**PUB12 (U-box domain-containing protein 12), Oryza sativa**

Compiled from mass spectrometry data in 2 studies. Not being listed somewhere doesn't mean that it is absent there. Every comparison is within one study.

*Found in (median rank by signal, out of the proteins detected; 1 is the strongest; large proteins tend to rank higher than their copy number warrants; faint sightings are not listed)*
leaf (Oryza sativa with Magnaporthe oryzae)  #1600 of 2300 (1 study)
leaf  #2600 of 5400 (2 studies, 1400 to 3900)
seed  #4000 of 6000 (1 study)